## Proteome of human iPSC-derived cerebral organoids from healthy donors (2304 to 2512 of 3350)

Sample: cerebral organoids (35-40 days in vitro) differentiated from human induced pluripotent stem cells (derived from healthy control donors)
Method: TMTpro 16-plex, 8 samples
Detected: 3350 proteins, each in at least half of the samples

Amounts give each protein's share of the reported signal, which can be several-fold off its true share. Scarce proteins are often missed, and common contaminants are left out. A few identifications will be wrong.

2304. TRIM33 [Q9UPN9]; 23 ppm
2305. TRIM25 [Q14258]; 23 ppm
2306. NXT1/NXT2 [Q9UKK6]; 23 ppm
2307. GNG12 [Q9UBI6]; 23 ppm
2308. FN3K [Q9H479]; 23 ppm
2309. MRPL41 [Q8IXM3]; 23 ppm
2310. RHOT1 [Q8IXI2]; 23 ppm
2311. SEPHS1 [P49903]; 23 ppm
2312. RMDN1 [Q96DB5]; 23 ppm
2313. FAM162A [Q96A26]; 22 ppm
2314. FBXO22 [Q8NEZ5]; 22 ppm
2315. NUCB2 [P80303]; 22 ppm
2316. LIG1 [P18858]; 22 ppm
2317. PITPNB [P48739]; 22 ppm
2318. TWF1 [Q12792]; 22 ppm
2319. SH3GLB1 [Q9Y371]; 22 ppm
2320. COMMD6 [Q7Z4G1]; 22 ppm
2321. TMEM33 [P57088]; 22 ppm
2322. USP24 [Q9UPU5]; 22 ppm
2323. POFUT2 [Q9Y2G5]; 22 ppm
2324. KCMF1 [Q9P0J7]; 22 ppm
2325. GNAI1 [P63096]; 22 ppm
2326. PTPN1 [P18031]; 22 ppm
2327. BAG5 [Q9UL15]; 22 ppm
2328. WDR54 [Q9H977]; 22 ppm
2329. PCBP4 [P57723]; 22 ppm, detected in 5 of 8
2330. ELMO2/ELMO1 [Q96JJ3]; 22 ppm
2331. EXOC2 [Q96KP1]; 22 ppm
2332. SMAD3/SMAD2 [P84022]; 22 ppm
2333. FAM98B [Q52LJ0]; 22 ppm
2334. UBR5 [O95071]; 22 ppm
2335. NIF3L1 [Q9GZT8]; 22 ppm
2336. PTDSS1 [P48651]; 22 ppm
2337. MAOA [P21397]; 22 ppm
2338. HDDC2 [Q7Z4H3]; 22 ppm
2339. PDCD11 [Q14690]; 22 ppm
2340. NIT1 [Q86X76]; 22 ppm
2341. SUN2 [Q9UH99]; 22 ppm
2342. AGPAT1 [Q99943]; 22 ppm, detected in 5 of 8
2343. INTS11 [Q5TA45]; 22 ppm
2344. ATG4B [Q9Y4P1]; 22 ppm
2345. PTCD3 [Q96EY7]; 22 ppm
2346. TMX4 [Q9H1E5]; 22 ppm
2347. MTA3 [Q9BTC8]; 21 ppm
2348. MAGED1/MAGED4 [Q9Y5V3]; 21 ppm
2349. PTPRF [P10586]; 21 ppm, detected in 5 of 8
2350. PRP4K [Q13523]; 21 ppm
2351. ARL6IP1 [Q15041]; 21 ppm
2352. NDRG4 [Q9ULP0]; 21 ppm, detected in 5 of 8
2353. GNAO1 [P09471]; 21 ppm
2354. TOMM20 [Q15388]; 21 ppm
2355. AQP1 [P29972]; 21 ppm
2356. SLC12A7/SLC12A5 [Q9Y666]; 21 ppm
2357. GRN [P28799]; 21 ppm
2358. GCDH [Q92947]; 21 ppm
2359. MTHFR [P42898]; 21 ppm
2360. FLYWCH2 [Q96CP2]; 21 ppm
2361. DNM1 [Q05193]; 21 ppm, detected in 5 of 8
2362. NECTIN2 [Q92692]; 21 ppm
2363. CRYL1 [Q9Y2S2]; 21 ppm
2364. MBLAC2 [Q68D91]; 21 ppm
2365. NCBP2 [P52298]; 21 ppm
2366. PARP14 [Q460N5]; 21 ppm
2367. LRRC57 [Q8N9N7]; 21 ppm
2368. COG7 [P83436]; 21 ppm
2369. GMPR2 [Q9P2T1]; 21 ppm
2370. AP3M1 [Q9Y2T2]; 21 ppm
2371. MORC2 [Q9Y6X9]; 21 ppm, detected in 5 of 8
2372. SDF4 [Q9BRK5]; 21 ppm
2373. DMD [P11532]; 21 ppm
2374. IGFBP2 [P18065]; 20 ppm
2375. WDR48 [Q8TAF3]; 20 ppm, detected in 5 of 8
2376. TTC9C [Q8N5M4]; 20 ppm, detected in 5 of 8
2377. RPA2 [P15927]; 20 ppm
2378. UTRN [P46939]; 20 ppm
2379. CSRP2 [Q16527]; 20 ppm
2380. CHD7 [Q9P2D1]; 20 ppm
2381. NOVA2/NOVA1 [Q9UNW9]; 20 ppm
2382. CTH [P32929]; 20 ppm
2383. MRPL44 [Q9H9J2]; 20 ppm
2384. LAMTOR5 [O43504]; 20 ppm
2385. KYAT3 [Q6YP21]; 20 ppm
2386. CPSF1 [Q10570]; 20 ppm
2387. AAR2 [Q9Y312]; 20 ppm
2388. IWS1 [Q96ST2]; 20 ppm
2389. MYH7/MYH6/MYH16 [P12883]; 20 ppm, detected in 5 of 8
2390. MED18 [Q9BUE0]; 20 ppm, detected in 5 of 8
2391. L1TD1 [Q5T7N2]; 20 ppm
2392. NOP2 [P46087]; 20 ppm
2393. ABHD14B [Q96IU4]; 20 ppm
2394. SYP [P08247]; 20 ppm, detected in 5 of 8
2395. ARL2 [P36404]; 20 ppm
2396. VPS26B [Q4G0F5]; 20 ppm
2397. DNAJC10 [Q8IXB1]; 20 ppm
2398. BAG2 [O95816]; 20 ppm
2399. TFIP11 [Q9UBB9]; 20 ppm
2400. ANK3 [Q12955]; 20 ppm
2401. ERMP1 [Q7Z2K6]; 20 ppm
2402. HMBS [P08397]; 20 ppm
2403. ATE1 [O95260]; 20 ppm
2404. CLN5 [A0A087WZY0]; 20 ppm
2405. DNAAF5 [Q86Y56]; 19 ppm
2406. CDC23 [Q9UJX2]; 19 ppm
2407. HTRA1 [Q92743]; 19 ppm
2408. INF2 [Q27J81]; 19 ppm
2409. IKBIP [Q70UQ0]; 19 ppm
2410. SFRP2 [Q96HF1]; 19 ppm
2411. TMA16 [Q96EY4]; 19 ppm
2412. UBE2R2 [Q712K3]; 19 ppm
2413. ARSB [P15848]; 19 ppm
2414. NOL7 [Q9UMY1]; 19 ppm
2415. FGFBP3 [Q8TAT2]; 19 ppm, detected in 5 of 8
2416. VWA1 [Q6PCB0]; 19 ppm, detected in 5 of 8
2417. NDC1 [Q9BTX1]; 19 ppm
2418. SAR1B [Q9Y6B6]; 19 ppm
2419. ATG7 [O95352]; 19 ppm
2420. EIF4G3 [O43432]; 19 ppm
2421. TRIP6 [Q15654]; 19 ppm
2422. HSD17B12 [Q53GQ0]; 19 ppm
2423. PREPL [Q4J6C6]; 19 ppm, detected in 5 of 8
2424. THUMPD1 [Q9NXG2]; 19 ppm
2425. GTPBP4 [Q9BZE4]; 19 ppm
2426. SRP19 [P09132]; 19 ppm
2427. NOSIP [Q9Y314]; 19 ppm
2428. USP11 [P51784]; 19 ppm
2429. CHN1 [P15882]; 19 ppm
2430. ASL [P04424]; 19 ppm
2431. NOC2L [Q9Y3T9]; 19 ppm
2432. TOLLIP [Q9H0E2]; 19 ppm
2433. TSR1 [Q2NL82]; 18 ppm
2434. TEX10 [Q9NXF1]; 18 ppm
2435. MYO9B [Q13459]; 18 ppm
2436. NAPB [Q9H115]; 18 ppm, detected in 5 of 8
2437. TMEM205 [Q6UW68]; 18 ppm, detected in 5 of 8
2438. PLXNA1/PLXNA4/PLXNA3/… [Q9UIW2]; 18 ppm
2439. SLC16A3 [O15427]; 18 ppm
2440. RAB3A [P20336]; 18 ppm, detected in 5 of 8
2441. GPD1 [P21695]; 18 ppm
2442. SV2A [Q7L0J3]; 18 ppm
2443. FUCA2 [Q9BTY2]; 18 ppm
2444. SCRIB [Q14160]; 18 ppm
2445. UPF3B [Q9BZI7]; 18 ppm
2446. RELA [Q04206]; 18 ppm
2447. NDUFAF7 [Q7L592]; 18 ppm
2448. KDM5B [Q9UGL1]; 18 ppm
2449. FAHD1 [Q6P587]; 18 ppm
2450. PDE5A [O76074]; 18 ppm
2451. TXLNA [P40222]; 18 ppm
2452. LAMTOR2 [Q9Y2Q5]; 18 ppm
2453. DHRS11 [Q6UWP2]; 18 ppm
2454. JAM3 [Q9BX67]; 18 ppm
2455. MIX23 [Q4VC31]; 18 ppm
2456. EMD [P50402]; 18 ppm
2457. PTGFRN [Q9P2B2]; 18 ppm, detected in 5 of 8
2458. PSMG1 [O95456]; 18 ppm
2459. SDCBP [O00560]; 18 ppm
2460. FABP3 [P05413]; 18 ppm, detected in 5 of 8
2461. UBLCP1 [Q8WVY7]; 18 ppm, detected in 5 of 8
2462. BRIX1 [Q8TDN6]; 18 ppm
2463. SEC24B [O95487]; 18 ppm
2464. STRN3 [Q13033]; 18 ppm
2465. MINDY3 [Q9H8M7]; 18 ppm
2466. CDV3 [Q9UKY7]; 18 ppm, detected in 5 of 8
2467. SAMHD1 [Q9Y3Z3]; 18 ppm, detected in 5 of 8
2468. NPNT [Q6UXI9]; 18 ppm
2469. FUCA1 [P04066]; 18 ppm
2470. DCLK2 [Q8N568]; 18 ppm
2471. COASY [Q13057]; 18 ppm
2472. RRM2 [P31350]; 18 ppm, detected in 5 of 8
2473. TRIM32 [Q13049]; 18 ppm
2474. MCMBP [Q9BTE3]; 17 ppm
2475. KLC2 [Q9H0B6]; 17 ppm
2476. MGST3 [O14880]; 17 ppm
2477. SNX18 [Q96RF0]; 17 ppm
2478. PTK2 [Q05397]; 17 ppm
2479. CD9 [P21926]; 17 ppm, detected in 5 of 8
2480. ACSS3 [Q9H6R3]; 17 ppm
2481. CHCHD3 [Q9NX63]; 17 ppm
2482. PPIC [P45877]; 17 ppm
2483. DFFA [O00273]; 17 ppm
2484. MTR [Q99707]; 17 ppm
2485. ANPEP [P15144]; 17 ppm
2486. GBE1 [Q04446]; 17 ppm
2487. MTHFD1L [Q6UB35]; 17 ppm
2488. HM13 [Q8TCT9]; 17 ppm
2489. PRKCA/PRKCB [P17252]; 17 ppm, detected in 5 of 8
2490. NDUFA6 [P56556]; 17 ppm, detected in 5 of 8
2491. POLR1C [O15160]; 17 ppm
2492. DHTKD1 [Q96HY7]; 17 ppm
2493. WDR18 [Q9BV38]; 17 ppm
2494. FNTB [P49356]; 17 ppm
2495. FZD7/FZD2 [O75084]; 17 ppm, detected in 5 of 8
2496. PACS1 [Q6VY07]; 17 ppm, detected in 5 of 8
2497. KCTD1/KCTD21 [Q719H9]; 17 ppm
2498. LARP1 [Q6PKG0]; 17 ppm
2499. CYB5B [O43169]; 17 ppm
2500. CDC42EP4 [Q9H3Q1]; 17 ppm
2501. SLC27A4/SLC27A1 [Q6P1M0]; 17 ppm
2502. FBN3 [Q75N90]; 17 ppm
2503. VPS35L [Q7Z3J2]; 17 ppm
2504. FOCAD [Q5VW36]; 17 ppm
2505. ZMYND8 [Q9ULU4]; 17 ppm
2506. PLEKHA5 [Q9HAU0]; 17 ppm
2507. CKMT1A [P12532]; 17 ppm
2508. GPC3 [P51654]; 17 ppm
2509. CDS2 [O95674]; 16 ppm
2510. STAU1 [O95793]; 16 ppm
2511. EIF2B2 [P49770]; 16 ppm
2512. AQR [O60306]; 16 ppm